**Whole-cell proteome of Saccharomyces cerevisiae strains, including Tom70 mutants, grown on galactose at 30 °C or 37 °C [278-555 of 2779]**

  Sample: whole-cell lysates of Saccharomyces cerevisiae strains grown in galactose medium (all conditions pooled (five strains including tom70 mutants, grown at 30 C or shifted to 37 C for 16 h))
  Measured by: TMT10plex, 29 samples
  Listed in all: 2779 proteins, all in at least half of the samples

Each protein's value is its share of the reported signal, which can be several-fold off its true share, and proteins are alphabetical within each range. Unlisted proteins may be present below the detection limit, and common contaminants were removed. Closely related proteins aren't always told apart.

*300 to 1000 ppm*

| symbol | accession | description |
| --- | --- | --- |
| ABF2 | Q02486 | ARS-binding factor 2, mitochondrial |
| ACB1 | P31787 | Acyl-CoA-binding protein |
| ACH1 | P32316 | Acetyl-CoA hydrolase |
| ACO2 | P39533 | Homocitrate dehydratase, mitochondrial |
| ADE1 | P27616 | Phosphoribosylaminoimidazole-succinocarboxamide synthase |
| ADE13 | Q05911 | Adenylosuccinate lyase |
| ADH3 | P07246 | Alcohol dehydrogenase 3, mitochondrial |
| AHA1 | Q12449 | Hsp90 co-chaperone AHA1 |
| AIM9 | P40053 | Altered inheritance of mitochondria protein 9, mitochondrial |
| AIP1 | P46680 | Actin-interacting protein 1 |
| ALD3 | P54114 | Aldehyde dehydrogenase [NAD(P)+] 2 |
| ALD5 | P40047 | Aldehyde dehydrogenase 5, mitochondrial |
| ALO1 | P54783 | D-arabinono-1,4-lactone oxidase |
| ALT1 | P52893 | Alanine aminotransferase, mitochondrial |
| AMS1 | P22855 | Alpha-mannosidase |
| APA1 | P16550 | Protein APA1 |
| APE1 | P14904 | Vacuolar aminopeptidase 1 |
| APE3 | P37302 | Aminopeptidase Y |
| ARA1 | P38115 | D-arabinose dehydrogenase [NAD(P)+] heavy chain |
| ARF1 | P11076 | ADP-ribosylation factor 1 |
| ARG7 | Q04728 | Arginine biosynthesis bifunctional protein ArgJ, mitochondrial |
| ARO10 | Q06408 | Transaminated amino acid decarboxylase |
| ARO2 | P28777 | Chorismate synthase ARO2 |
| ARO3 | P14843 | Phospho-2-dehydro-3-deoxyheptonate aldolase, phenylalanine-inhibited |
| ARP2 | P32381 | Actin-related protein 2 |
| ARP3 | P47117 | Actin-related protein 3 |
| ASN2 | P49090 | Asparagine synthetase [glutamine-hydrolyzing] 2 |
| ATP5 | P09457 | ATP synthase subunit 5, mitochondrial |
| ATP7 | P30902 | ATP synthase subunit d, mitochondrial |
| BCY1 | P07278 | cAMP-dependent protein kinase regulatory subunit |
| BDH1 | P39714 | (R,R)-butanediol dehydrogenase |
| BGL2 | P15703 | Glucan 1,3-beta-glucosidase |
| CBF5 | P33322 | H/ACA ribonucleoprotein complex subunit CBF5 |
| CCP1 | P00431 | Cytochrome c peroxidase, mitochondrial |
| CCT3 | P39077 | T-complex protein 1 subunit gamma |
| CCT4 | P39078 | T-complex protein 1 subunit delta |
| CCT5 | P40413 | T-complex protein 1 subunit epsilon |
| CCT7 | P42943 | T-complex protein 1 subunit eta |
| CDC12 | P32468 | Cell division control protein 12 |
| CDC3 | P32457 | Cell division control protein 3 |
| CDC37 | P06101 | Hsp90 co-chaperone Cdc37 |
| CDC73 | Q06697 | Cell division control protein 73 |
| CIR2 | Q08822 | Probable electron transfer flavoprotein-ubiquinone oxidoreductase, mitochondrial |
| CMD1 | P06787 | Calmodulin |
| COF1 | Q03048 | Cofilin |
| COX6 | P00427 | Cytochrome c oxidase subunit 6, mitochondrial |
| CPA1 | P07258 | Carbamoyl phosphate synthase arginine-specific small chain |
| CRM1 | P30822 | Exportin-1 |
| CRN1 | Q06440 | Coronin-like protein |
| CUB1 | Q08977 | Cu(2+) suppressing and bleomycin sensitive protein 1 |
| CUE5 | Q08412 | Ubiquitin-binding protein CUE5 |
| CUP1-2/CUP1-1 | P0CX81 | Copper metallothionein 1-2 |
| CYB2 | P00175 | L-lactate dehydrogenase (cytochrome) |
| CYM1 | P32898 | Presequence protease, mitochondrial |
| DBP2 | P24783 | ATP-dependent RNA helicase DBP2 |
| DBP3 | P20447 | ATP-dependent RNA helicase DBP3 |
| DBP5 | P20449 | ATP-dependent RNA helicase DBP5 |
| DBP9 | Q06218 | ATP-dependent RNA helicase DBP9 |
| DEF1 | P35732 | RNA polymerase II degradation factor 1 |
| DLD1 | P32891 | D-lactate dehydrogenase [cytochrome] 1, mitochondrial |
| DNM1 | P54861 | Dynamin-related protein DNM1 |
| DPM1 | P14020 | Dolichol-phosphate mannosyltransferase |
| DYS1 | P38791 | Deoxyhypusine synthase |
| EFB1 | P32471 | Elongation factor 1-beta |
| EGD1 | Q02642 | Nascent polypeptide-associated complex subunit beta-1 |
| EHT1 | P38295 | Medium-chain fatty acid ethyl ester synthase/esterase 2 |
| EMP47 | P43555 | Protein EMP47 |
| ERG9 | P29704 | Squalene synthase ERG9 |
| ETR1 | P38071 | Enoyl-[acyl-carrier-protein] reductase, mitochondrial |
| FAA4 | P47912 | Long-chain-fatty-acid--CoA ligase 4 |
| FPR1 | P20081 | FK506-binding protein 1 |
| FRD1 | P32614 | Fumarate reductase 1 |
| FUM1 | P08417 | Fumarate hydratase, mitochondrial |
| GAD1 | Q04792 | Glutamate decarboxylase |
| GAS1 | P22146 | 1,3-beta-glucanosyltransferase GAS1 |
| GDH2 | P33327 | NAD-specific glutamate dehydrogenase |
| GDI1 | P39958 | Rab GDP-dissociation inhibitor |
| GET3 | Q12154 | ATPase GET3 |
| GGA2 | P38817 | ADP-ribosylation factor-binding protein GGA2 |
| GLN1 | P32288 | Glutamine synthetase |
| GLR1 | P41921 | Glutathione reductase |
| GLY1 | P37303 | Low specificity L-threonine aldolase |
| GOR1 | P53839 | Glyoxylate reductase 1 |
| GPD2 | P41911 | Glycerol-3-phosphate dehydrogenase [NAD(+)] 2, mitochondrial |
| GRX1 | P25373 | Glutaredoxin-1 |
| GSP1 | P32835 | GTP-binding nuclear protein GSP1/CNR1 |
| GUK1 | P15454 | Guanylate kinase |
| HAS1 | Q03532 | ATP-dependent RNA helicase HAS1 |
| HBT1 | Q07653 | Protein HBT1 |
| HEM2 | P05373 | Delta-aminolevulinic acid dehydratase |
| HHF1 | P02309 | Histone H4 |
| HHO1 | P53551 | Histone H1 |
| HIS1 | P00498 | ATP phosphoribosyltransferase |
| HOM3 | P10869 | Aspartokinase |
| HSP26 | P15992 | Heat shock protein 26 |
| HSP31 | Q04432 | Glutathione-independent glyoxalase HSP31 |
| HSP42 | Q12329 | Heat shock protein 42 |
| HSP82 | P02829 | ATP-dependent molecular chaperone HSP82 |
| HTB2 | P02294 | Histone H2B.2 |
| HXT7 | P39004 | High-affinity hexose transporter HXT7 |
| HYP2 | P23301 | Eukaryotic translation initiation factor 5A-1 |
| IDH1 | P28834 | Isocitrate dehydrogenase [NAD] subunit 1, mitochondrial |
| IDH2 | P28241 | Isocitrate dehydrogenase [NAD] subunit 2, mitochondrial |
| IDP2 | P41939 | Isocitrate dehydrogenase [NADP] cytoplasmic |
| IPP1 | P00817 | Inorganic pyrophosphatase |
| IST2 | P38250 | Increased sodium tolerance protein 2 |
| KGD2 | P19262 | Dihydrolipoyllysine-residue succinyltransferase component of 2-oxoglutarate dehydrogenase complex, mitochondrial |
| LAP3 | Q01532 | Cysteine proteinase 1, mitochondrial |
| LSC1 | P53598 | Succinate--CoA ligase [ADP-forming] subunit alpha, mitochondrial |
| LSP1 | Q12230 | Sphingolipid long chain base-responsive protein LSP1 |
| LYS4 | P49367 | Homoaconitase, mitochondrial |
| MBF1 | O14467 | Multiprotein-bridging factor 1 |
| MCK1 | P21965 | Protein kinase MCK1 |
| MCR1 | P36060 | NADH-cytochrome b5 reductase 2 |
| MDH3 | P32419 | Malate dehydrogenase, peroxisomal |
| MDJ1 | P35191 | DnaJ homolog 1, mitochondrial |
| MDM38 | Q08179 | Mitochondrial distribution and morphology protein 38 |
| MET13 | P53128 | Methylenetetrahydrofolate reductase 2 |
| MGE1 | P38523 | GrpE protein homolog, mitochondrial |
| MIA40 | P36046 | Mitochondrial intermembrane space import and assembly protein 40 |
| MIS1 | P09440 | C-1-tetrahydrofolate synthase, mitochondrial |
| MKT1 | P40850 | Post-transcriptional regulator MKT1 |
| MLC1 | P53141 | Myosin light chain 1 |
| MRP8 | P35719 | Uncharacterized protein MRP8 |
| MSC1 | Q03104 | Meiotic sister chromatid recombination protein 1 |
| NAT1 | P12945 | N-terminal acetyltransferase A complex subunit NAT1 |
| NCP1 | P16603 | NADPH--cytochrome P450 reductase |
| NET1 | P47035 | Nucleolar protein NET1 |
| NOC2 | P39744 | Nucleolar complex protein 2 |
| NOG1 | Q02892 | Nucleolar GTP-binding protein 1 |
| NOP1 | P15646 | rRNA 2'-O-methyltransferase fibrillarin |
| NOP13 | P53883 | Nucleolar protein 13 |
| NOP2 | P40991 | 25S rRNA (cytosine(2870)-C(5))-methyltransferase |
| NOP56 | Q12460 | Nucleolar protein 56 |
| NOP58 | Q12499 | Nucleolar protein 58 |
| NPL3 | Q01560 | Serine/arginine (SR)-type shuttling mRNA binding protein NPL3 |
| NSP1 | P14907 | Nucleoporin NSP1 |
| NTH1 | P32356 | Cytosolic neutral trehalase |
| PAA1 | Q12447 | Polyamine N-acetyltransferase 1 |
| PAN1 | P32521 | Actin cytoskeleton-regulatory complex protein PAN1 |
| PAT1 | P25644 | Deadenylation-dependent mRNA-decapping factor PAT1 |
| PBP1 | P53297 | PAB1-binding protein 1 |
| PDB1 | P32473 | Pyruvate dehydrogenase E1 component subunit beta, mitochondrial |
| PDX3 | P38075 | Pyridoxamine 5'-phosphate oxidase |
| PEP4 | P07267 | Saccharopepsin |
| PHO88 | P38264 | SRP-independent targeting protein 3 |
| PIL1 | P53252 | Sphingolipid long chain base-responsive protein PIL1 |
| PIM1 | P36775 | Lon protease homolog, mitochondrial |
| PMI40 | P29952 | Mannose-6-phosphate isomerase |
| PMT2 | P31382 | Dolichyl-phosphate-mannose--protein mannosyltransferase 2 |
| POB3 | Q04636 | FACT complex subunit POB3 |
| POL30 | P15873 | Proliferating cell nuclear antigen |
| PRB1 | P09232 | Cerevisin |
| PRO2 | P54885 | Gamma-glutamyl phosphate reductase |
| PRO3 | P32263 | Pyrroline-5-carboxylate reductase |
| PSP2 | P50109 | Protein PSP2 |
| PTC2 | P39966 | Protein phosphatase 2C homolog 2 |
| PUF6 | Q04373 | Pumilio homology domain family member 6 |
| PYP1 | P53981 | Polyol phosphate phosphatase PYP1 |
| RFA1 | P22336 | Replication factor A protein 1 |
| RNA1 | P11745 | Ran GTPase-activating protein 1 |
| RPA135 | P22138 | DNA-directed RNA polymerase I subunit RPA135 |
| RPB2 | P08518 | DNA-directed RNA polymerase II subunit RPB2 |
| RPL11B/RPL11A | Q3E757 | Large ribosomal subunit protein uL5B |
| RPL12B/RPL12A | P0CX54 | Large ribosomal subunit protein uL11B |
| RPL14B | P38754 | Large ribosomal subunit protein eL14B |
| RPL15A | P05748 | Large ribosomal subunit protein eL15A |
| RPL16B | P26785 | Large ribosomal subunit protein uL13B |
| RPL17B | P46990 | Large ribosomal subunit protein uL22B |
| RPL18B/RPL18A | P0CX50 | Large ribosomal subunit protein eL18B |
| RPL19B/RPL19A | P0CX83 | Large ribosomal subunit protein eL19 |
| RPL20B/RPL20A | P0CX24 | Large ribosomal subunit protein eL20B |
| RPL21B/RPL21A | Q12672 | Large ribosomal subunit protein eL21B |
| RPL23B/RPL23A | P0CX42 | Large ribosomal subunit protein uL14B |
| RPL24A | P04449 | Large ribosomal subunit protein eL24A |
| RPL25 | P04456 | Large ribosomal subunit protein uL23 |
| RPL26B | P53221 | Large ribosomal subunit protein uL24B |
| RPL2B/RPL2A | P0CX46 | Large ribosomal subunit protein uL2B |
| RPL30 | P14120 | Large ribosomal subunit protein eL30 |
| RPL31A | P0C2H8 | Large ribosomal subunit protein eL31A |
| RPL32 | P38061 | Large ribosomal subunit protein eL32 |
| RPL34A/RPL34B | P87262 | Large ribosomal subunit protein eL34A |
| RPL35B/RPL35A | P0CX85 | Large ribosomal subunit protein uL29B |
| RPL37A | P49166 | Large ribosomal subunit protein eL37A |
| RPL43B/RPL43A | P0CX26 | Large ribosomal subunit protein eL43B |
| RPL9B | P51401 | Large ribosomal subunit protein uL6B |
| RPN9 | Q04062 | 26S proteasome regulatory subunit RPN9 |
| RPS11B/RPS11A | P0CX48 | Small ribosomal subunit protein uS17B |
| RPS12 | P48589 | Small ribosomal subunit protein eS12 |
| RPS13 | P05756 | Small ribosomal subunit protein uS15 |
| RPS14B | P39516 | Small ribosomal subunit protein uS11B |
| RPS16B/RPS16A | P0CX52 | Small ribosomal subunit protein uS9B |
| RPS17B/RPS17A | P14127 | Small ribosomal subunit protein eS17B |
| RPS19B/RPS19A | P07281 | Small ribosomal subunit protein eS19B |
| RPS21B | Q3E754 | Small ribosomal subunit protein eS21B |
| RPS22B/RPS22A | Q3E7Y3 | Small ribosomal subunit protein uS8B |
| RPS23B/RPS23A | P0CX30 | Small ribosomal subunit protein uS12B |
| RPS24B/RPS24A | P0CX32 | Small ribosomal subunit protein eS24B |
| RPS8B/RPS8A | P0CX40 | Small ribosomal subunit protein eS8B |
| RPT1 | P33299 | 26S proteasome regulatory subunit 7 homolog |
| RPT5 | P33297 | 26S proteasome regulatory subunit 6A |
| RPT6 | Q01939 | 26S proteasome regulatory subunit 8 homolog |
| RSC8 | P43609 | Chromatin structure-remodeling complex protein RSC8 |
| RSP5 | P39940 | E3 ubiquitin-protein ligase RSP5 |
| RVB1 | Q03940 | RuvB-like protein 1 |
| RVB2 | Q12464 | RuvB-like protein 2 |
| RVS161 | P25343 | Reduced viability upon starvation protein 161 |
| SAC1 | P32368 | Phosphatidylinositol-3-phosphatase SAC1 |
| SBP1 | P10080 | Single-stranded nucleic acid-binding protein |
| SCL1 | P21243 | Proteasome subunit alpha type-1 |
| SCS2 | P40075 | Vesicle-associated membrane protein-associated protein SCS2 |
| SDH2 | P21801 | Succinate dehydrogenase [ubiquinone] iron-sulfur subunit, mitochondrial |
| SEC13 | Q04491 | Protein transport protein SEC13 |
| SEC14 | P24280 | SEC14 cytosolic factor |
| SEC18 | P18759 | Vesicular-fusion protein SEC18 |
| SEC23 | P15303 | Protein transport protein SEC23 |
| SEC27 | P41811 | Coatomer subunit beta' |
| SER1 | P33330 | Phosphoserine aminotransferase |
| SER33 | P40510 | D-3-phosphoglycerate dehydrogenase 2 |
| SEY1 | Q99287 | Protein SEY1 |
| SFA1 | P32771 | S-(hydroxymethyl)glutathione dehydrogenase |
| SHE10 | P53075 | Outer spore wall assembly protein SHE10 |
| SIS1 | P25294 | Protein SIS1 |
| SLA2 | P33338 | Protein SLA2 |
| SOD1 | P00445 | Superoxide dismutase [Cu-Zn] |
| SPT5 | P27692 | Transcription elongation factor SPT5 |
| SPT6 | P23615 | Transcription elongation factor SPT6 |
| SRO9 | P25567 | RNA-binding protein SRO9 |
| SRP72 | P38688 | Signal recognition particle subunit SRP72 |
| SRV2 | P17555 | Adenylyl cyclase-associated protein |
| SSA4 | P22202 | Heat shock protein SSA4 |
| STO1 | P34160 | Nuclear cap-binding protein complex subunit 1 |
| SUB2 | Q07478 | ATP-dependent RNA helicase SUB2 |
| SUI2 | P20459 | Eukaryotic translation initiation factor 2 subunit alpha |
| SUI3 | P09064 | Eukaryotic translation initiation factor 2 subunit beta |
| SYP1 | P25623 | Suppressor of yeast profilin deletion |
| TCB3 | Q03640 | Tricalbin-3 |
| TCP1 | P12612 | T-complex protein 1 subunit alpha |
| TIF11 | P38912 | Eukaryotic translation initiation factor 1A |
| TIF34 | P40217 | Eukaryotic translation initiation factor 3 subunit I |
| TIF5 | P38431 | Eukaryotic translation initiation factor 5 |
| TIM44 | Q01852 | Mitochondrial import inner membrane translocase subunit TIM44 |
| TIM50 | Q02776 | Mitochondrial import inner membrane translocase subunit TIM50 |
| TOM70 | P07213 | Mitochondrial import receptor subunit TOM70 |
| TPS1 | Q00764 | Alpha,alpha-trehalose-phosphate synthase [UDP-forming] 56 kDa subunit |
| TPS3 | P38426 | Trehalose synthase complex regulatory subunit TPS3 |
| TRP2 | P00899 | Anthranilate synthase component 1 |
| TRP3 | P00937 | Multifunctional tryptophan biosynthesis protein |
| TRR1 | P29509 | Thioredoxin reductase 1 |
| TUB2 | P02557 | Tubulin beta chain |
| TUF1 | P02992 | Elongation factor Tu, mitochondrial |
| TUP1 | P16649 | General transcriptional corepressor TUP1 |
| URA1 | P28272 | Dihydroorotate dehydrogenase (fumarate) |
| URA3 | P03962 | Orotidine 5'-phosphate decarboxylase |
| URA5 | P13298 | Orotate phosphoribosyltransferase 1 |
| URA7 | P28274 | CTP synthase 1 |
| VMA10 | P48836 | V-type proton ATPase subunit G |
| VMA5 | P31412 | V-type proton ATPase subunit C |
| VPS21 | P36017 | Vacuolar protein sorting-associated protein 21 |
| VTC2 | P43585 | Vacuolar transporter chaperone complex subunit 2 |
| WRS1 | Q12109 | Tryptophan--tRNA ligase, cytoplasmic |
| WTM1 | Q12363 | Transcriptional modulator WTM1 |
| XRN1 | P22147 | 5'-3' exoribonuclease 1 |
| YBT1 | P32386 | ATP-dependent bile acid permease |
| YCP4 | P25349 | Flavoprotein-like protein YCP4 |
| YGR054W | P53235 | Eukaryotic translation initiation factor 2A |
| YGR130C | P53278 | Uncharacterized protein YGR130C |
| YKT6 | P36015 | Synaptobrevin homolog YKT6 |
| YMR099C | Q03161 | Glucose-6-phosphate 1-epimerase |
| YMR196W | Q04336 | Uncharacterized protein YMR196W |
| YNL134C | P53912 | Uncharacterized protein YNL134C |
| YOL098C | Q12496 | Uncharacterized protein YOL098C |
| YPL225W | Q08971 | Protein PBDC1 homolog |
| YPR1 | Q12458 | Aldehyde reductase YPR1 |
| YPT1 | P01123 | GTP-binding protein YPT1 |
| YPT31 | P38555 | GTP-binding protein YPT31/YPT8 |
| YRB1 | P41920 | Ran-specific GTPase-activating protein 1 |
| YTA12 | P40341 | Mitochondrial inner membrane m-AAA protease component YTA12 |